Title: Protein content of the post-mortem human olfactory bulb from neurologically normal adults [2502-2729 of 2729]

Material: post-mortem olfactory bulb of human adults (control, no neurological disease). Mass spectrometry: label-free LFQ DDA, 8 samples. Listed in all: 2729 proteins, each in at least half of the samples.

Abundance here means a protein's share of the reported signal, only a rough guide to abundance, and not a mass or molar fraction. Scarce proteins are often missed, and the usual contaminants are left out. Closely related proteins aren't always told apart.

- NUP133, Nuclear pore complex protein Nup133 [6.4 ppm, found in 6 of 8]
- VPS33B, Vacuolar protein sorting-associated protein 33B [6.4 ppm, found in 6 of 8]
- NTMT1, N-terminal Xaa-Pro-Lys N-methyltransferase 1 [6.3 ppm]
- AZGP1, Zinc-alpha-2-glycoprotein [6.3 ppm, found in 4 of 8]
- CCS, Copper chaperone for superoxide dismutase [6.3 ppm, found in 4 of 8]
- S100A16, Protein S100-A16 [6.3 ppm, found in 4 of 8]
- OGFR, Opioid growth factor receptor [6.2 ppm, found in 6 of 8]
- RBKS, Ribokinase [6.2 ppm, found in 5 of 8]
- EIF2B3, Translation initiation factor eIF2B subunit gamma [6.2 ppm, found in 6 of 8]
- ATPAF2, ATP synthase mitochondrial F1 complex assembly factor 2 [6.2 ppm, found in 6 of 8]
- CHGB, Secretogranin-1 [6.2 ppm, found in 5 of 8]
- PBDC1, Protein PBDC1 [6.2 ppm, found in 6 of 8]
- FMR1, Fragile X messenger ribonucleoprotein 1 [6.2 ppm, found in 5 of 8]
- CSPG5, Chondroitin sulfate proteoglycan 5 [6.2 ppm, found in 4 of 8]
- MRPL12, Large ribosomal subunit protein bL12m [6.2 ppm, found in 5 of 8]
- ITGA2, Integrin alpha-2 [6.1 ppm, found in 5 of 8]
- MRPL49, Large ribosomal subunit protein mL49 [6.1 ppm, found in 6 of 8]
- MINK1, Misshapen-like kinase 1 [6.1 ppm, found in 4 of 8]
- LUC7L2, Putative RNA-binding protein Luc7-like 2 [6.1 ppm, found in 4 of 8]
- PDK2, [Pyruvate dehydrogenase (acetyl-transferring)] kinase isozyme 2, mitochondrial [6.1 ppm, found in 5 of 8]
- APBA1, Amyloid-beta A4 precursor protein-binding family A member 1 [6.1 ppm, found in 4 of 8]
- AGAP2, Arf-GAP with GTPase, ANK repeat and PH domain-containing protein 2 [6 ppm, found in 5 of 8]
- DNAJC7, DnaJ homolog subfamily C member 7 [6 ppm, found in 6 of 8]
- GLG1, Golgi apparatus protein 1 [6 ppm, found in 6 of 8]
- MYO1C, Unconventional myosin-Ic [6 ppm, found in 4 of 8]
- HYCC2, Hyccin 2 [6 ppm, found in 5 of 8]
- MPRIP, Myosin phosphatase Rho interacting protein [6 ppm, found in 5 of 8]
- GLB1, Beta-galactosidase [6 ppm]
- BAX, Apoptosis regulator BAX [6 ppm, found in 5 of 8]
- EEFSEC, Selenocysteine-specific elongation factor [6 ppm, found in 6 of 8]
- NCK1, SH2/SH3 adapter protein NCK1 [5.9 ppm, found in 6 of 8]
- NECTIN1, Nectin-1 [5.9 ppm, found in 4 of 8]
- SSRP1, FACT complex subunit SSRP1 [5.9 ppm, found in 4 of 8]
- CDIPT, CDP-diacylglycerol--inositol 3-phosphatidyltransferase [5.9 ppm, found in 5 of 8]
- NME3, Nucleoside diphosphate kinase 3 [5.9 ppm, found in 4 of 8]
- RUFY1, RUN and FYVE domain-containing protein 1 [5.8 ppm, found in 5 of 8]
- ERC1, ELKS/Rab6-interacting/CAST family member 1 [5.8 ppm, found in 6 of 8]
- MLEC, Malectin [5.8 ppm, found in 4 of 8]
- WASHC2A/WASHC2C, WASH complex subunit 2A [5.8 ppm, found in 5 of 8]
- ARHGEF17, Rho guanine nucleotide exchange factor 17 [5.8 ppm, found in 6 of 8]
- COPS7B, COP9 signalosome complex subunit 7b [5.7 ppm, found in 7 of 8]
- FAF1, FAS-associated factor 1 [5.7 ppm, found in 5 of 8]
- CCAR1, Cell division cycle and apoptosis regulator protein 1 [5.7 ppm, found in 6 of 8]
- EIF4G3, Eukaryotic translation initiation factor 4 gamma 3 [5.7 ppm, found in 7 of 8]
- SPRYD4, SPRY domain-containing protein 4 [5.7 ppm, found in 5 of 8]
- SLC25A24, Mitochondrial adenyl nucleotide antiporter SLC25A24 [5.7 ppm, found in 4 of 8]
- KIF13B, Kinesin-like protein KIF13B [5.7 ppm, found in 5 of 8]
- SNAP29, Synaptosomal-associated protein 29 [5.7 ppm, found in 4 of 8]
- CPEB2/CPEB3/CPEB4, Cytoplasmic polyadenylation element-binding protein 2 [5.7 ppm, found in 7 of 8]
- AAMP, Angio-associated migratory cell protein [5.6 ppm, found in 6 of 8]
- SHOC2, Leucine-rich repeat protein SHOC-2 [5.6 ppm]
- F8A1, 40-kDa huntingtin-associated protein [5.6 ppm, found in 5 of 8]
- ITIH4, Inter-alpha-trypsin inhibitor heavy chain H4 [5.6 ppm, found in 5 of 8]
- WDR45B, WD repeat domain phosphoinositide-interacting protein 3 [5.6 ppm, found in 5 of 8]
- PLXNB3, Plexin-B3 [5.6 ppm, found in 5 of 8]
- STRN4, Striatin-4 [5.5 ppm, found in 5 of 8]
- TFRC, Transferrin receptor protein 1 [5.5 ppm, found in 6 of 8]
- RABGEF1, Rab5 GDP/GTP exchange factor [5.5 ppm, found in 6 of 8]
- EGLN1, Egl nine homolog 1 [5.5 ppm, found in 5 of 8]
- TUBGCP2, Gamma-tubulin complex component 2 [5.4 ppm, found in 6 of 8]
- AAMDC, Mth938 domain-containing protein [5.4 ppm, found in 5 of 8]
- AKR1C2, Aldo-keto reductase family 1 member C2 [5.4 ppm, found in 4 of 8]
- KATNAL1, Katanin p60 ATPase-containing subunit A-like 1 [5.4 ppm, found in 6 of 8]
- TRAPPC10, Trafficking protein particle complex subunit 10 [5.3 ppm, found in 5 of 8]
- TMED10, Transmembrane emp24 domain-containing protein 10 [5.3 ppm, found in 5 of 8]
- CUL4A, Cullin-4A [5.3 ppm, found in 6 of 8]
- SIPA1L1, Signal-induced proliferation-associated 1-like protein 1 [5.3 ppm, found in 4 of 8]
- VPS26C, Vacuolar protein sorting-associated protein 26C [5.3 ppm, found in 5 of 8]
- HACE1, E3 ubiquitin-protein ligase HACE1 [5.3 ppm, found in 7 of 8]
- DERA, Deoxyribose-phosphate aldolase [5.2 ppm, found in 5 of 8]
- CPNE4, Copine-4 [5.2 ppm, found in 4 of 8]
- GRIA2, Glutamate receptor 2 [5.2 ppm, found in 5 of 8]
- YARS2, Tyrosine--tRNA ligase, mitochondrial [5.2 ppm, found in 6 of 8]
- GOLPH3, Golgi phosphoprotein 3 [5.2 ppm, found in 6 of 8]
- EXOC6B, Exocyst complex component 6B [5.2 ppm, found in 5 of 8]
- SORCS2, VPS10 domain-containing receptor SorCS2 [5.2 ppm, found in 5 of 8]
- UFSP2, Ufm1-specific protease 2 [5.1 ppm, found in 5 of 8]
- ARFGEF1, Brefeldin A-inhibited guanine nucleotide-exchange protein 1 [5.1 ppm, found in 6 of 8]
- MAP7D2, MAP7 domain-containing protein 2 [5.1 ppm, found in 6 of 8]
- AP3B1, AP-3 complex subunit beta-1 [5.1 ppm, found in 4 of 8]
- COQ6, Ubiquinone biosynthesis monooxygenase COQ6, mitochondrial [5.1 ppm, found in 6 of 8]
- BRAF/RAF1, Serine/threonine-protein kinase B-raf [5 ppm, found in 5 of 8]
- KPNA1, Importin subunit alpha-5 [5 ppm, found in 4 of 8]
- TMED4, Transmembrane emp24 domain-containing protein 4 [5 ppm, found in 5 of 8]
- PIK3C3, Phosphatidylinositol 3-kinase catalytic subunit type 3 [5 ppm, found in 6 of 8]
- SURF4, Surfeit locus protein 4 [5 ppm, found in 5 of 8]
- ICAM1, Intercellular adhesion molecule 1 [4.9 ppm, found in 4 of 8]
- GLRX5, Glutaredoxin-related protein 5, mitochondrial [4.9 ppm, found in 4 of 8]
- LUM, Lumican [4.9 ppm, found in 4 of 8]
- HAAO, 3-hydroxyanthranilate 3,4-dioxygenase [4.9 ppm, found in 7 of 8]
- TCP11L1, T-complex protein 11-like protein 1 [4.9 ppm, found in 6 of 8]
- WDR91, WD repeat-containing protein 91 [4.9 ppm, found in 6 of 8]
- SPCS3, Signal peptidase complex subunit 3 [4.9 ppm, found in 6 of 8]
- CFH, Complement factor H [4.8 ppm, found in 5 of 8]
- ABRAXAS2, BRISC complex subunit Abraxas 2 [4.8 ppm, found in 4 of 8]
- NECAP2, Adaptin ear-binding coat-associated protein 2 [4.8 ppm, found in 4 of 8]
- GSTA4, Glutathione S-transferase A4 [4.8 ppm, found in 7 of 8]
- ITIH2, Inter-alpha-trypsin inhibitor heavy chain H2 [4.7 ppm, found in 4 of 8]
- UBXN4, UBX domain-containing protein 4 [4.7 ppm, found in 4 of 8]
- HIGD1A, HIG1 domain family member 1A, mitochondrial [4.7 ppm, found in 4 of 8]
- TRIM32, E3 ubiquitin-protein ligase TRIM32 [4.6 ppm, found in 4 of 8]
- TMX4, Thioredoxin-related transmembrane protein 4 [4.6 ppm, found in 5 of 8]
- PPID, Peptidyl-prolyl cis-trans isomerase D [4.6 ppm, found in 4 of 8]
- PLXNA1, Plexin-A1 [4.6 ppm, found in 5 of 8]
- BCAP29, B-cell receptor-associated protein 29 [4.6 ppm, found in 4 of 8]
- ABRACL, Costars family protein ABRACL [4.6 ppm, found in 4 of 8]
- NDUFB5, NADH dehydrogenase [ubiquinone] 1 beta subcomplex subunit 5, mitochondrial [4.6 ppm, found in 4 of 8]
- LINGO1, Leucine-rich repeat and immunoglobulin-like domain-containing nogo receptor-interacting protein 1 [4.6 ppm, found in 4 of 8]
- ZFYVE21, Zinc finger FYVE domain-containing protein 21 [4.5 ppm, found in 4 of 8]
- PDCD10, Programmed cell death protein 10 [4.5 ppm, found in 4 of 8]
- HTT, Huntingtin [4.5 ppm, found in 5 of 8]
- APOA4, Apolipoprotein A-IV [4.5 ppm, found in 4 of 8]
- NUMBL, Numb-like protein [4.4 ppm, found in 4 of 8]
- FNBP1, Formin-binding protein 1 [4.4 ppm, found in 5 of 8]
- EIF2B1, Translation initiation factor eIF2B subunit alpha [4.4 ppm, found in 5 of 8]
- GRK2/GRK3, Beta-adrenergic receptor kinase 1 [4.3 ppm, found in 6 of 8]
- SUGP2, SURP and G-patch domain-containing protein 2 [4.3 ppm, found in 5 of 8]
- PPP2R5A, Serine/threonine-protein phosphatase 2A 56 kDa regulatory subunit alpha isoform [4.3 ppm, found in 5 of 8]
- UNC119B, Protein unc-119 homolog B [4.2 ppm, found in 4 of 8]
- NUP160, Nuclear pore complex protein Nup160 [4.2 ppm, found in 6 of 8]
- TAF15, TATA-binding protein-associated factor 2N [4.2 ppm, found in 5 of 8]
- EIF2B2, Translation initiation factor eIF2B subunit beta [4.1 ppm, found in 4 of 8]
- ACP2, Lysosomal acid phosphatase [4.1 ppm, found in 5 of 8]
- DNAJC8, DnaJ homolog subfamily C member 8 [4.1 ppm, found in 5 of 8]
- LNPK, Endoplasmic reticulum junction formation protein lunapark [4.1 ppm, found in 4 of 8]
- MECR, Enoyl-[acyl-carrier-protein] reductase, mitochondrial [4 ppm, found in 4 of 8]
- NGEF, Ephexin-1 [4 ppm, found in 5 of 8]
- SQSTM1, Sequestosome-1 [4 ppm, found in 5 of 8]
- ARFGEF3, Brefeldin A-inhibited guanine nucleotide-exchange protein 3 [4 ppm]
- DIP2B, Disco-interacting protein 2 homolog B [4 ppm, found in 4 of 8]
- PPP1R12C, Protein phosphatase 1 regulatory subunit 12C [4 ppm, found in 5 of 8]
- COA7, Cytochrome c oxidase assembly factor 7 [3.9 ppm, found in 7 of 8]
- RABGGTB, Geranylgeranyl transferase type-2 subunit beta [3.9 ppm, found in 4 of 8]
- CLYBL, Citramalyl-CoA lyase, mitochondrial [3.9 ppm, found in 4 of 8]
- PTPN9, Tyrosine-protein phosphatase non-receptor type 9 [3.9 ppm, found in 6 of 8]
- SF3B4, Splicing factor 3B subunit 4 [3.9 ppm, found in 5 of 8]
- AFDN, Afadin [3.9 ppm, found in 4 of 8]
- KCTD21, BTB/POZ domain-containing protein KCTD21 [3.9 ppm, found in 5 of 8]
- PBX1, Pre-B-cell leukemia transcription factor 1 [3.8 ppm, found in 4 of 8]
- ABCF3, ATP-binding cassette sub-family F member 3 [3.8 ppm, found in 4 of 8]
- AGFG2, Arf-GAP domain and FG repeat-containing protein 2 [3.8 ppm, found in 4 of 8]
- PITPNM1, Membrane-associated phosphatidylinositol transfer protein 1 [3.8 ppm, found in 4 of 8]
- AGPS, Alkyldihydroxyacetonephosphate synthase, peroxisomal [3.8 ppm, found in 5 of 8]
- NISCH, Nischarin [3.8 ppm, found in 4 of 8]
- CPNE5, Copine-5 [3.8 ppm, found in 4 of 8]
- CES1, Liver carboxylesterase 1 [3.8 ppm, found in 5 of 8]
- CYTH2, Cytohesin-2 [3.8 ppm, found in 4 of 8]
- PXN, Paxillin [3.8 ppm, found in 5 of 8]
- AJM1, Apical junction component 1 homolog [3.8 ppm, found in 5 of 8]
- SERPINF1, Pigment epithelium-derived factor [3.7 ppm, found in 4 of 8]
- PTPRN2, Receptor-type tyrosine-protein phosphatase N2 [3.7 ppm, found in 6 of 8]
- APOOL, MICOS complex subunit MIC27 [3.7 ppm, found in 4 of 8]
- PRUNE2, Protein prune homolog 2 [3.7 ppm, found in 4 of 8]
- CCDC90B, Coiled-coil domain-containing protein 90B, mitochondrial [3.6 ppm, found in 5 of 8]
- CHERP, Calcium homeostasis endoplasmic reticulum protein [3.6 ppm, found in 4 of 8]
- NLRX1, NLR family member X1 [3.6 ppm, found in 7 of 8]
- TAPBP, Tapasin [3.6 ppm, found in 4 of 8]
- SENP8, Sentrin-specific protease 8 [3.5 ppm, found in 4 of 8]
- CC2D1A, Coiled-coil and C2 domain-containing protein 1A [3.5 ppm, found in 5 of 8]
- SCYL2, SCY1-like protein 2 [3.4 ppm, found in 4 of 8]
- DDX46, Probable ATP-dependent RNA helicase DDX46 [3.4 ppm, found in 5 of 8]
- STK4, Serine/threonine-protein kinase 4 [3.4 ppm, found in 4 of 8]
- ARMCX3, Armadillo repeat-containing X-linked protein 3 [3.4 ppm, found in 4 of 8]
- ACSL4, Long-chain-fatty-acid--CoA ligase 4 [3.3 ppm, found in 4 of 8]
- RALGAPB, Ral GTPase-activating protein subunit beta [3.3 ppm, found in 4 of 8]
- MTMR9, Myotubularin-related protein 9 [3.3 ppm, found in 4 of 8]
- TMX1, Thioredoxin-related transmembrane protein 1 [3.3 ppm, found in 4 of 8]
- PTPRE, Receptor-type tyrosine-protein phosphatase epsilon [3.3 ppm, found in 6 of 8]
- TBCEL, Tubulin-specific chaperone cofactor E-like protein [3.2 ppm, found in 4 of 8]
- PPP2R5B, Serine/threonine-protein phosphatase 2A 56 kDa regulatory subunit beta isoform [3.2 ppm, found in 4 of 8]
- SUMF2, Inactive C-alpha-formylglycine-generating enzyme 2 [3.2 ppm, found in 4 of 8]
- SLC12A2, Solute carrier family 12 member 2 [3.2 ppm, found in 4 of 8]
- STX16, Syntaxin-16 [3.1 ppm, found in 4 of 8]
- STXBP5, Syntaxin-binding protein 5 [3.1 ppm, found in 5 of 8]
- EFL1, Elongation factor-like GTPase 1 [3.1 ppm, found in 5 of 8]
- IFIT2, Interferon-induced protein with tetratricopeptide repeats 2 [3.1 ppm, found in 4 of 8]
- TECR, Very-long-chain enoyl-CoA reductase [3.1 ppm, found in 4 of 8]
- DOCK4, Dedicator of cytokinesis protein 4 [3.1 ppm, found in 4 of 8]
- PSME3, Proteasome activator complex subunit 3 [3 ppm, found in 5 of 8]
- WFS1, Wolframin [3 ppm, found in 4 of 8]
- NUDCD1, NudC domain-containing protein 1 [2.9 ppm, found in 4 of 8]
- VPS37B, Vacuolar protein sorting-associated protein 37B [2.9 ppm, found in 4 of 8]
- PALS1, Protein PALS1 [2.9 ppm, found in 4 of 8]
- PGPEP1, Pyroglutamyl-peptidase 1 [2.8 ppm, found in 5 of 8]
- RDH14, Retinol dehydrogenase 14 [2.8 ppm, found in 4 of 8]
- DIP2C, Disco-interacting protein 2 homolog C [2.7 ppm, found in 4 of 8]
- KANK2, KN motif and ankyrin repeat domain-containing protein 2 [2.7 ppm, found in 4 of 8]
- ZW10, Centromere/kinetochore protein zw10 homolog [2.7 ppm, found in 4 of 8]
- YLPM1, YLP motif-containing protein 1 [2.7 ppm, found in 4 of 8]
- CDK14, Cyclin-dependent kinase 14 [2.6 ppm, found in 4 of 8]
- PSMG1, Proteasome assembly chaperone 1 [2.6 ppm, found in 5 of 8]
- BZW2, eIF5-mimic protein 1 [2.6 ppm, found in 4 of 8]
- OTUD7B, OTU domain-containing protein 7B [2.6 ppm, found in 4 of 8]
- AMDHD2, N-acetylglucosamine-6-phosphate deacetylase [2.6 ppm, found in 4 of 8]
- NBAS, NBAS subunit of NRZ tethering complex [2.5 ppm, found in 4 of 8]
- PNPLA8, Calcium-independent phospholipase A2-gamma [2.5 ppm, found in 4 of 8]
- ZPR1, Zinc finger protein ZPR1 [2.5 ppm, found in 5 of 8]
- JAM3, Junctional adhesion molecule C [2.5 ppm, found in 6 of 8]
- MPDZ, Multiple PDZ domain protein [2.5 ppm, found in 4 of 8]
- EIF5B, Eukaryotic translation initiation factor 5B [2.5 ppm, found in 4 of 8]
- STIM1, Stromal interaction molecule 1 [2.4 ppm, found in 5 of 8]
- GGA3, ADP-ribosylation factor-binding protein GGA3 [2.4 ppm, found in 4 of 8]
- WASHC4, WASH complex subunit 4 [2.4 ppm, found in 4 of 8]
- NUCB2, Nucleobindin-2 [2.4 ppm, found in 4 of 8]
- SLC2A1, Solute carrier family 2, facilitated glucose transporter member 1 [2.4 ppm, found in 4 of 8]
- RNMT, mRNA cap guanine-N(7) methyltransferase [2.4 ppm, found in 4 of 8]
- ITM2B, Integral membrane protein 2B [2.3 ppm, found in 4 of 8]
- PGM5, Phosphoglucomutase-like protein 5 [2.3 ppm, found in 4 of 8]
- KAZN, Kazrin [2.2 ppm, found in 4 of 8]
- ARL1, ADP-ribosylation factor-like protein 1 [2.2 ppm, found in 4 of 8]
- BBS1, BBSome complex member BBS1 [2.2 ppm, found in 4 of 8]
- MAVS, Mitochondrial antiviral-signaling protein [2.1 ppm, found in 4 of 8]
- COMMD4, COMM domain-containing protein 4 [2.1 ppm, found in 4 of 8]
- RPL38, Large ribosomal subunit protein eL38 [2.1 ppm, found in 4 of 8]
- BBS7, BBSome complex member BBS7 [2.1 ppm, found in 4 of 8]
- UAP1L1, UDP-N-acetylhexosamine pyrophosphorylase-like protein 1 [2.1 ppm, found in 4 of 8]
- AARS2, Alanine--tRNA ligase, mitochondrial [2 ppm, found in 4 of 8]
- CSNK1G2, Casein kinase I isoform gamma-2 [2 ppm, found in 4 of 8]
- GDPGP1, GDP-D-glucose phosphorylase 1 [2 ppm, found in 4 of 8]
- CELF4, CUGBP Elav-like family member 4 [1.9 ppm, found in 4 of 8]
- MVK, Mevalonate kinase [1.9 ppm, found in 4 of 8]
- NOP58, Nucleolar protein 58 [1.9 ppm, found in 4 of 8]
- WDR11, WD repeat-containing protein 11 [1.8 ppm, found in 4 of 8]
- ANKS1A, Ankyrin repeat and SAM domain-containing protein 1A [1.8 ppm, found in 5 of 8]
- GSDMD, Gasdermin-D [1.7 ppm, found in 4 of 8]
- CCDC92, Coiled-coil domain-containing protein 92 [1.5 ppm, found in 4 of 8]
- ARAP1, Arf-GAP with Rho-GAP domain, ANK repeat and PH domain-containing protein 1 [1.5 ppm, found in 4 of 8]
- SEC16A, Protein transport protein Sec16A [1.4 ppm, found in 4 of 8]